Inositol transporter 4 (INT4), Arabidopsis thaliana

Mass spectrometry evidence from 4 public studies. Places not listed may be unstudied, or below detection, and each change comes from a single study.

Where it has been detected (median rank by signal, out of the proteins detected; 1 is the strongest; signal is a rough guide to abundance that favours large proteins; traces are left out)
mature pollen: #2500 of 3700 (1 study)
whole plant: #6800 of 10000 (1 study)

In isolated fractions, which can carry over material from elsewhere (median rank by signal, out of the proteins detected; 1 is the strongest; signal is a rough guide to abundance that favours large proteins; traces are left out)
cultured cells, clathrin-coated vesicles: #760 of 3400 (1 study)
inflorescence, nuclei-enriched extract: #760 of 3200 (1 study)